Title: TRIM72 (Tripartite motif containing 72) in Bos taurus [E1BE77]

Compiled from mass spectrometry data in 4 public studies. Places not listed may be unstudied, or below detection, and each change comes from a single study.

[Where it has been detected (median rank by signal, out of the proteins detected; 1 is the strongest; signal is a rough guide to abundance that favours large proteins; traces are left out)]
longissimus thoracis muscle — rank 75 of 600 (1 study)
skeletal muscle — rank 84 of 580 (2 studies, 81 to 87)
myoblasts — rank 1800 of 4800 (1 study)

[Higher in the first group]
primary bovine myoblast lines derived from skeletal muscle and expanded in culture; conventional differentiation medium vs undifferentiated myoblasts in myoblast medium: 3.7x (n=2)